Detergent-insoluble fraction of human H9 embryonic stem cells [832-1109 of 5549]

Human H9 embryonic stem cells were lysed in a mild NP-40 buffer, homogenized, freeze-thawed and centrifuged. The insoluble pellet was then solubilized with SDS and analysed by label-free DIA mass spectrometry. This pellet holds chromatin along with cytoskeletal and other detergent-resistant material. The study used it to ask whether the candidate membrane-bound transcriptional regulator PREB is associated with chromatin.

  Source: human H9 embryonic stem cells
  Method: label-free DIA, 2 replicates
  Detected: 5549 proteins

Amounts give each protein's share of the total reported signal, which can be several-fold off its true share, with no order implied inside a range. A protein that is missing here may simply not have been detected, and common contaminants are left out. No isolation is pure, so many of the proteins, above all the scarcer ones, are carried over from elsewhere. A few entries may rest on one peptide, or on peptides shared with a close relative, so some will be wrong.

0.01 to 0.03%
  AAAS, Aladin	usual location: nucleus and nuclear pore complex
  ABCF1, ATP-binding cassette sub-family F member 1	usual location: cytoplasm and nucleus
  ACLY, ATP-citrate synthase	usual location: cytoplasm and cytosol
  ACP1, Low molecular weight phosphotyrosine protein phosphatase	usual location: cytoplasm
  ACTR3, Actin-related protein 3	usual location: cytoplasm and cytoskeleton
  ADD2, Beta-adducin	usual location: cytoplasm and cytoskeleton
  AIFM1, Apoptosis-inducing factor 1, mitochondrial	usual location: mitochondrion and cytoplasm
  AIMP2, Aminoacyl tRNA synthase complex-interacting multifunctional protein 2	usual location: cytoplasm and cytosol
  AK2, Adenylate kinase 2, mitochondrial	usual location: mitochondrion
  ALDH1B1, Aldehyde dehydrogenase X, mitochondrial	usual location: mitochondrion
  ALDH7A1, Alpha-aminoadipic semialdehyde dehydrogenase	usual location: cytoplasm and cytosol
  ANP32A, Acidic leucine-rich nuclear phosphoprotein 32 family member A	usual location: nucleus and cytoplasm
  ANP32E, Acidic leucine-rich nuclear phosphoprotein 32 family member E	usual location: cytoplasm and nucleus
  AP2B1, AP-2 complex subunit beta	usual location: cell membrane and membrane
  AP2M1, AP-2 complex subunit mu	usual location: cell membrane and membrane
  AQR, RNA helicase aquarius	usual location: nucleus and nucleoplasm
  ARIH2, E3 ubiquitin-protein ligase ARIH2	usual location: nucleus and cytoplasm
  ATAD3B, ATPase family AAA domain-containing protein 3B	usual location: mitochondrion
  ATP1A1, Sodium/potassium-transporting ATPase subunit alpha-1	usual location: cell membrane and basolateral cell membrane
  ATP2A2, Sarcoplasmic/endoplasmic reticulum calcium ATPase 2	usual location: endoplasmic reticulum and sarcoplasmic reticulum membrane
  ATP5F1C, ATP synthase F(1) complex subunit gamma, mitochondrial	usual location: mitochondrion
  ATP5PF, ATP synthase peripheral stalk subunit F6, mitochondrial	usual location: mitochondrion
  BAG2, BAG family molecular chaperone regulator 2
  BCAP31, B-cell receptor-associated protein 31	usual location: endoplasmic reticulum
  BEND3, BEN domain-containing protein 3	usual location: nucleus and nucleolus
  BTF3, Transcription factor BTF3	usual location: cytoplasm and nucleus
  BUD31, Protein BUD31 homolog	usual location: nucleus
  BZW2, eIF5-mimic protein 1	usual location: cytoplasm
  C11orf98, Uncharacterized protein C11orf98
  CALR, Calreticulin	usual location: endoplasmic reticulum and cytoplasm
  CAPRIN1, Caprin-1	usual location: cytoplasm and cytoplasmic ribonucleoprotein granule
  CBS, Cystathionine beta-synthase	usual location: cytoplasm and nucleus
  CCAR1, Cell division cycle and apoptosis regulator protein 1	usual location: cytoplasm and perinuclear region
  CD2BP2, CD2 antigen cytoplasmic tail-binding protein 2	usual location: cytoplasm and nucleus
  CDC37, Hsp90 co-chaperone Cdc37	usual location: cytoplasm
  CDCA5, Sororin	usual location: nucleus and chromosome
  CDH1, Cadherin-1	usual location: cell junction and adherens junction
  CDH3, Cadherin-3	usual location: cell membrane
  CGNL1, Cingulin-like protein 1	usual location: cell junction and tight junction
  CHD7, Chromodomain-helicase-DNA-binding protein 7	usual location: nucleus and nucleolus
  CHMP4B, Charged multivesicular body protein 4b	usual location: cytoplasm and cytosol
  CHRAC1, Chromatin accessibility complex protein 1	usual location: nucleus
  CKAP4, Cytoskeleton-associated protein 4	usual location: endoplasmic reticulum and cell membrane
  CKAP5, Cytoskeleton-associated protein 5	usual location: cytoplasm and cytoskeleton
  CLIC1, Chloride intracellular channel protein 1	usual location: nucleus and cytoplasm
  CLIC4, Chloride intracellular channel protein 4	usual location: cytoplasm and cytoskeleton
  CNDP2, Cytosolic non-specific dipeptidase	usual location: cytoplasm
  CNN3, Calponin-3
  CNOT9, CCR4-NOT transcription complex subunit 9	usual location: nucleus and cytoplasm
  CORO1B, Coronin-1B	usual location: cytoplasm and cytoskeleton
  CPSF1, Cleavage and polyadenylation specificity factor subunit 1	usual location: nucleus and nucleoplasm
  CRNKL1, Crooked neck-like protein 1	usual location: nucleus
  CROCC, Rootletin	usual location: cytoplasm and cytoskeleton
  CTCF, Transcriptional repressor CTCF	usual location: nucleus and nucleoplasm
  CTNNBL1, Beta-catenin-like protein 1	usual location: nucleus and cytoplasm
  CTSV, Cathepsin L2	usual location: lysosome
  CTTN, Src substrate cortactin	usual location: cytoplasm and cytoskeleton
  CWC27, Spliceosome-associated protein CWC27 homolog	usual location: nucleus
  CYP2S1, Cytochrome P450 2S1	usual location: endoplasmic reticulum and microsome membrane
  DAXX, Death domain-associated protein 6	usual location: cytoplasm and nucleus
  DDX24, ATP-dependent RNA helicase DDX24	usual location: cytoplasm and nucleus
  DDX50, ATP-dependent RNA helicase DDX50	usual location: nucleus and nucleolus
  DDX51, ATP-dependent RNA helicase DDX51	usual location: nucleus and nucleolus
  DHX37, Probable ATP-dependent RNA helicase DHX37	usual location: nucleus and nucleolus
  DLST, Dihydrolipoyllysine-residue succinyltransferase component of 2-oxoglutarate dehydrogenase complex, mitochondrial	usual location: mitochondrion and nucleus
  DNAJA3, DnaJ homolog subfamily A member 3, mitochondrial	usual location: mitochondrion and cytoplasm
  DNM2, Dynamin-2	usual location: cytoplasm and cytoskeleton
  DRG1, Developmentally-regulated GTP-binding protein 1	usual location: nucleus and cytoplasm
  DSP, Desmoplakin	usual location: cell junction and desmosome
  DYNC1H1, Cytoplasmic dynein 1 heavy chain 1	usual location: cytoplasm and cytoskeleton
  DYNLL2, Dynein light chain 2, cytoplasmic	usual location: cytoplasm and cytoskeleton
  ECH1, Delta(3,5)-Delta(2,4)-dienoyl-CoA isomerase, mitochondrial	usual location: mitochondrion and peroxisome
  EEF1D, Elongation factor 1-delta	usual location: nucleus
  EFHD2, EF-hand domain-containing protein D2	usual location: membrane raft
  EHMT2, Histone-lysine N-methyltransferase EHMT2	usual location: nucleus and chromosome
  EIF3E, Eukaryotic translation initiation factor 3 subunit E	usual location: cytoplasm and nucleus
  EIF4G1, Eukaryotic translation initiation factor 4 gamma 1	usual location: cytoplasm and nucleus
  EIF5B, Eukaryotic translation initiation factor 5B	usual location: cytoplasm
  EPRS1, Bifunctional glutamate/proline--tRNA ligase	usual location: cytoplasm and cytosol
  ESF1, ESF1 homolog	usual location: nucleus and nucleolus
  ESRP1, Epithelial splicing regulatory protein 1	usual location: nucleus
  ESYT1, Extended synaptotagmin-1	usual location: endoplasmic reticulum and cell membrane
  EXOSC10, Exosome complex component 10	usual location: cytoplasm and nucleus
  FARSB, Phenylalanine--tRNA ligase beta subunit	usual location: cytoplasm
  FKBP1A, Peptidyl-prolyl cis-trans isomerase FKBP1A	usual location: cytoplasm and cytosol
  FLOT2, Flotillin-2	usual location: cell membrane and membrane
  FRG1, Protein FRG1	usual location: nucleus and cajal body
  G3BP2, Ras GTPase-activating protein-binding protein 2	usual location: cytoplasm and stress granule
  GART, Trifunctional purine biosynthetic protein adenosine-3
  GDI2, Rab GDP dissociation inhibitor beta	usual location: cytoplasm and membrane
  GJA1, Gap junction alpha-1 protein	usual location: cell membrane and cell junction
  GLYR1, Cytokine-like nuclear factor N-PAC	usual location: nucleus and chromosome
  GMEB2, Glucocorticoid modulatory element-binding protein 2	usual location: nucleus and cytoplasm
  GNL3, Guanine nucleotide-binding protein-like 3	usual location: nucleus and nucleolus
  GPC1, Glypican-1	usual location: cell membrane and endosome
  HADH, Hydroxyacyl-coenzyme A dehydrogenase, mitochondrial	usual location: mitochondrion
  HDGF, Hepatoma-derived growth factor	usual location: nucleus and cytoplasm
  HELLS, Lymphoid-specific helicase	usual location: nucleus
  HLTF, Helicase-like transcription factor	usual location: cytoplasm and nucleus
  HMGN5, High mobility group nucleosome-binding domain-containing protein 5	usual location: nucleus
  HNRNPF, Heterogeneous nuclear ribonucleoprotein F	usual location: nucleus and nucleoplasm
  HSPH1, Heat shock protein 105 kDa	usual location: cytoplasm
  ISG20L2, Interferon-stimulated 20 kDa exonuclease-like 2	usual location: nucleus and nucleolus
  JPT2, Jupiter microtubule associated homolog 2	usual location: cytoplasm and nucleus
  KAT7, Histone acetyltransferase KAT7	usual location: nucleus and chromosome
  KDM2A, Lysine-specific demethylase 2A	usual location: nucleus and nucleoplasm
  KDM5B, Lysine-specific demethylase 5B	usual location: nucleus
  KIAA1671, Uncharacterized protein KIAA1671
  KIF1A, Kinesin-like protein KIF1A	usual location: cytoplasm and cytoskeleton
  KPNA6, Importin subunit alpha-7
  KRAS, GTPase KRas	usual location: cell membrane and endomembrane system
  L1RE1, LINE-1 retrotransposable element ORF1 protein	usual location: nucleus and nucleolus
  LAD1, Ladinin-1	usual location: secreted and extracellular space
  LAP3, Cytosol aminopeptidase	usual location: cytoplasm
  LDHA, L-lactate dehydrogenase A chain	usual location: cytoplasm
  LRWD1, Leucine-rich repeat and WD repeat-containing protein 1	usual location: nucleus and chromosome
  LSM3, U6 snRNA-associated Sm-like protein LSm3	usual location: nucleus
  MAGOH/MAGOHB, Protein mago nashi homolog	usual location: nucleus and cytoplasm
  MAP7, Ensconsin	usual location: cytoplasm and perinuclear region
  MARS1, Methionine--tRNA ligase, cytoplasmic	usual location: cytoplasm and cytosol
  MCM2, DNA replication licensing factor MCM2	usual location: nucleus and chromosome
  MCMBP, Mini-chromosome maintenance complex-binding protein	usual location: nucleus
  MFAP1, Microfibrillar-associated protein 1	usual location: nucleus
  MLF2, Myeloid leukemia factor 2	usual location: cytoplasm and nucleus
  MORF4L1, Mortality factor 4-like protein 1	usual location: nucleus
  MORF4L2, Mortality factor 4-like protein 2	usual location: nucleus
  MPG, DNA-3-methyladenine glycosylase	usual location: cytoplasm and mitochondrion
  MPHOSPH8, M-phase phosphoprotein 8	usual location: nucleus and chromosome
  MPRIP, Myosin phosphatase Rho-interacting protein	usual location: cytoplasm and cytoskeleton
  MRFAP1, MORF4 family-associated protein 1	usual location: nucleus and cytoplasm
  MRPL13, Large ribosomal subunit protein uL13m	usual location: mitochondrion
  MRPL15, Large ribosomal subunit protein uL15m	usual location: mitochondrion
  MRPL19, Large ribosomal subunit protein bL19m	usual location: mitochondrion
  MRPL49, Large ribosomal subunit protein mL49	usual location: mitochondrion
  MRPS14, Small ribosomal subunit protein uS14m	usual location: mitochondrion
  MRPS23, Small ribosomal subunit protein mS23	usual location: mitochondrion
  MTCH2, Mitochondrial carrier homolog 2	usual location: mitochondrion
  MYL1, Myosin light chain 1/3, skeletal muscle isoform
  NAA15, N-alpha-acetyltransferase 15, NatA auxiliary subunit	usual location: cytoplasm and nucleus
  NDUFA2, NADH dehydrogenase [ubiquinone] 1 alpha subcomplex subunit 2	usual location: mitochondrion
  NDUFB1, NADH dehydrogenase [ubiquinone] 1 beta subcomplex subunit 1	usual location: mitochondrion
  NDUFB8, NADH dehydrogenase [ubiquinone] 1 beta subcomplex subunit 8, mitochondrial	usual location: mitochondrion
  NDUFC2, NADH dehydrogenase [ubiquinone] 1 subunit C2	usual location: mitochondrion
  NDUFS3, NADH dehydrogenase [ubiquinone] iron-sulfur protein 3, mitochondrial	usual location: mitochondrion
  NGDN, Neuroguidin	usual location: nucleus and nucleolus
  NIPSNAP1, Protein NipSnap homolog 1	usual location: mitochondrion
  NMT1, Glycylpeptide N-tetradecanoyltransferase 1	usual location: cytoplasm and cytosol
  NOL10, Nucleolar protein 10	usual location: nucleus and nucleolus
  NUP107, Nuclear pore complex protein Nup107	usual location: nucleus and nuclear pore complex
  NUP205, Nuclear pore complex protein Nup205	usual location: nucleus and nuclear pore complex
  NUP43, Nucleoporin Nup43	usual location: chromosome and centromere
  NUP58, Nucleoporin p58/p45	usual location: nucleus and nuclear pore complex
  NUP62, Nuclear pore glycoprotein p62	usual location: nucleus and nuclear pore complex
  NUP85, Nuclear pore complex protein Nup85	usual location: nucleus and nuclear pore complex
  NUP88, Nuclear pore complex protein Nup88	usual location: nucleus and nuclear pore complex
  NXF1, Nuclear RNA export factor 1	usual location: nucleus and nucleoplasm
  OGA, Protein O-GlcNAcase	usual location: nucleus and cytoplasm
  OGDH, 2-oxoglutarate dehydrogenase complex component E1	usual location: mitochondrion and nucleus
  OSBPL8, Oxysterol-binding protein-related protein 8	usual location: endoplasmic reticulum and nucleus
  OSTC, Oligosaccharyltransferase complex subunit OSTC	usual location: endoplasmic reticulum and membrane
  PAFAH1B2, Platelet-activating factor acetylhydrolase IB subunit alpha2	usual location: cytoplasm
  PALM2AKAP2, PALM2-AKAP2 fusion protein	usual location: apical cell membrane
  PARK7, Parkinson disease protein 7	usual location: cell membrane and cytoplasm
  PBRM1, Protein polybromo-1	usual location: nucleus
  PCBP3, Poly(rC)-binding protein 3	usual location: cytoplasm
  PCM1, Pericentriolar material 1 protein	usual location: cytoplasm and cytoskeleton
  PCMT1, Protein-L-isoaspartate(D-aspartate) O-methyltransferase	usual location: cytoplasm and cytosol
  PDCD2, Programmed cell death protein 2	usual location: nucleus
  PDCD5, Programmed cell death protein 5
  PGAM5, Serine/threonine-protein phosphatase PGAM5, mitochondrial	usual location: mitochondrion
  PHF5A, PHD finger-like domain-containing protein 5A	usual location: nucleus
  PIN1, Peptidyl-prolyl cis-trans isomerase NIMA-interacting 1	usual location: nucleus and cytoplasm
  PML, Protein PML	usual location: nucleus and nucleoplasm
  PMPCA, Mitochondrial-processing peptidase subunit alpha	usual location: mitochondrion
  PNO1, RNA-binding protein PNO1	usual location: nucleus and nucleolus
  POLD1, DNA polymerase delta catalytic subunit	usual location: nucleus
  POLR1A, DNA-directed RNA polymerase I subunit RPA1	usual location: nucleus and nucleolus
  POLR1D, DNA-directed RNA polymerases I and III subunit RPAC2	usual location: nucleus and nucleolus
  POM121, Nuclear envelope pore membrane protein POM 121	usual location: nucleus and nuclear pore complex
  PPA2, Inorganic pyrophosphatase 2, mitochondrial	usual location: mitochondrion
  PPIE, Peptidyl-prolyl cis-trans isomerase E	usual location: nucleus
  PPP2CA, Serine/threonine-protein phosphatase 2A catalytic subunit alpha isoform	usual location: cytoplasm and nucleus
  PPP2CB, Serine/threonine-protein phosphatase 2A catalytic subunit beta isoform	usual location: cytoplasm and nucleus
  PPP2R1A, Serine/threonine-protein phosphatase 2A 65 kDa regulatory subunit A alpha isoform	usual location: cytoplasm and nucleus
  PPP6C, Serine/threonine-protein phosphatase 6 catalytic subunit	usual location: mitochondrion and cytoplasm
  PRPF4, U4/U6 small nuclear ribonucleoprotein Prp4	usual location: nucleus
  PRPS1, Ribose-phosphate pyrophosphokinase 1
  PSMD2, 26S proteasome non-ATPase regulatory subunit 2
  PSMD4, 26S proteasome non-ATPase regulatory subunit 4
  PSMD7, 26S proteasome non-ATPase regulatory subunit 7
  PTCD3, Small ribosomal subunit protein mS39	usual location: mitochondrion
  PYGB, Glycogen phosphorylase, brain form
  RAB10, Ras-related protein Rab-10	usual location: cytoplasmic vesicle membrane and Golgi
  RACGAP1, Rac GTPase-activating protein 1	usual location: nucleus and cytoplasm
  RANBP2, E3 SUMO-protein ligase RanBP2	usual location: nucleus and nuclear pore complex
  RAP1A, Ras-related protein Rap-1A	usual location: cell membrane and cytoplasm
  RARS1, Arginine--tRNA ligase, cytoplasmic	usual location: cytoplasm and cytosol
  RBM12B, RNA-binding protein 12B
  RBM17, Splicing factor 45	usual location: nucleus
  RBM28, RNA-binding protein 28	usual location: nucleus and nucleolus
  RBM8A, RNA-binding protein 8A	usual location: nucleus and cytoplasm
  RCL1, RNA 3'-terminal phosphate cyclase-like protein	usual location: nucleus and nucleolus
  RCN1, Reticulocalbin-1	usual location: endoplasmic reticulum
  RCOR2, REST corepressor 2	usual location: nucleus
  REXO2, Oligoribonuclease, mitochondrial	usual location: mitochondrion and cytoplasm
  RFC2, Replication factor C subunit 2	usual location: nucleus
  RGPD4, RanBP2-like and GRIP domain-containing protein 4
  RPAP3, RNA polymerase II-associated protein 3
  RPF1, Ribosome production factor 1	usual location: nucleus and nucleolus
  RPL18A, Large ribosomal subunit protein eL20	usual location: cytoplasm
  RPLP0, Large ribosomal subunit protein uL10	usual location: nucleus and cytoplasm
  RRBP1, Ribosome-binding protein 1	usual location: endoplasmic reticulum
  RREB1, Ras-responsive element-binding protein 1	usual location: nucleus
  RRP15, RRP15-like protein
  RRP8, Ribosomal RNA-processing protein 8	usual location: nucleus and nucleolus
  RTN4, Reticulon-4	usual location: endoplasmic reticulum and cell membrane
  RTRAF, RNA transcription, translation and transport factor protein	usual location: nucleus and cytoplasm
  SARS1, Serine--tRNA ligase, cytoplasmic	usual location: cytoplasm and nucleus
  SCO1, Protein SCO1 homolog, mitochondrial	usual location: mitochondrion
  SEC31A, Protein transport protein Sec31A	usual location: cytoplasm and cytoplasmic vesicle
  SEPTIN11, Septin-11	usual location: cytoplasm and cytoskeleton
  SF3B5, Splicing factor 3B subunit 5	usual location: nucleus
  SH3BGRL3, SH3 domain-binding glutamic acid-rich-like protein 3	usual location: cytoplasm and cytosol
  SH3GL1, Endophilin-A2	usual location: cytoplasm and early endosome membrane
  SLC2A3, Solute carrier family 2, facilitated glucose transporter member 3	usual location: cell membrane and perikaryon
  SLC3A2, Amino acid transporter heavy chain SLC3A2	usual location: apical cell membrane and cell membrane
  SLX9, Ribosome biogenesis protein SLX9 homolog	usual location: nucleus and nucleolus
  SMARCD2, SWI/SNF-related matrix-associated actin-dependent regulator of chromatin subfamily D member 2	usual location: nucleus
  SMARCE1, SWI/SNF-related matrix-associated actin-dependent regulator of chromatin subfamily E member 1	usual location: nucleus
  SMC4, Structural maintenance of chromosomes protein 4	usual location: nucleus and cytoplasm
  SNRPF, Small nuclear ribonucleoprotein F	usual location: cytoplasm and cytosol
  SOX2, Transcription factor SOX-2	usual location: nucleus and cytoplasm
  SPECC1L, Cytospin-A	usual location: cytoplasm and cytoskeleton
  SRM, Spermidine synthase
  SRPK1, SRSF protein kinase 1	usual location: cytoplasm and nucleus
  SUB1, Activated RNA polymerase II transcriptional coactivator p15	usual location: nucleus
  SUGP2, SURP and G-patch domain-containing protein 2	usual location: nucleus
  SUPT5H, Transcription elongation factor SPT5	usual location: nucleus
  TIMM44, Mitochondrial import inner membrane translocase subunit TIM44	usual location: mitochondrion
  TIMM8A, Mitochondrial import inner membrane translocase subunit Tim8 A	usual location: mitochondrion
  TMED9, Transmembrane emp24 domain-containing protein 9	usual location: endoplasmic reticulum and Golgi
  TMEM109, Voltage-gated monoatomic cation channel TMEM109	usual location: nucleus and endoplasmic reticulum
  TOMM22, Mitochondrial import receptor subunit TOM22 homolog	usual location: mitochondrion
  TOMM40, Mitochondrial import receptor subunit TOM40 homolog	usual location: mitochondrion
  TRA2A, Transformer-2 protein homolog alpha	usual location: nucleus
  TRAP1, Heat shock protein 75 kDa, mitochondrial	usual location: mitochondrion
  TTLL12, Tubulin--tyrosine ligase-like protein 12	usual location: cytoplasm and midbody
  TUBG1, Tubulin gamma-1 chain	usual location: cytoplasm and cytoskeleton
  UBE2N, Ubiquitin-conjugating enzyme E2 N	usual location: nucleus and cytoplasm
  UQCRC1, Cytochrome b-c1 complex subunit 1, mitochondrial	usual location: mitochondrion
  UQCRC2, Cytochrome b-c1 complex subunit 2, mitochondrial	usual location: mitochondrion
  USF1, Upstream stimulatory factor 1	usual location: nucleus
  USF2, Upstream stimulatory factor 2	usual location: nucleus
  USP7, Ubiquitin carboxyl-terminal hydrolase 7	usual location: nucleus and cytoplasm
  UTP11, Probable U3 small nucleolar RNA-associated protein 11	usual location: nucleus and nucleolus
  UTP18, U3 small nucleolar RNA-associated protein 18 homolog	usual location: nucleus and nucleolus
  UTP6, U3 small nucleolar RNA-associated protein 6 homolog	usual location: nucleus and nucleolus
  VAPA, Vesicle-associated membrane protein-associated protein A	usual location: endoplasmic reticulum and cell membrane
  VAPB, Vesicle-associated membrane protein-associated protein B/C	usual location: endoplasmic reticulum
  VASP, Vasodilator-stimulated phosphoprotein	usual location: cytoplasm and cytoskeleton
  VRK1, Serine/threonine-protein kinase VRK1	usual location: nucleus and cytoplasm
  VSNL1, Visinin-like protein 1
  WDR75, WD repeat-containing protein 75	usual location: nucleus and nucleolus
  YAP1, Transcriptional coactivator YAP1	usual location: cytoplasm and nucleus
  YBX3, Y-box-binding protein 3	usual location: cytoplasm and nucleus
  YLPM1, YLP motif-containing protein 1	usual location: nucleus
  YWHAG, 14-3-3 protein gamma	usual location: cytoplasm and cytosol
  YWHAQ, 14-3-3 protein theta	usual location: cytoplasm
  YWHAZ, 14-3-3 protein zeta/delta	usual location: cytoplasm and melanosome
  YY1, Transcriptional repressor protein YY1	usual location: nucleus
  ZMYM3, Zinc finger MYM-type protein 3	usual location: nucleus
  ZNF280C, Zinc finger protein 280C	usual location: nucleus
  ZNF281, Zinc finger protein 281	usual location: nucleus
  ZNF428, Zinc finger protein 428
  ZNF512, Zinc finger protein 512	usual location: nucleus
  ZRANB2, Zinc finger Ran-binding domain-containing protein 2	usual location: nucleus
  ZSCAN10, Zinc finger and SCAN domain-containing protein 10	usual location: nucleus
  ZYX, Zyxin	usual location: cytoplasm and cytoskeleton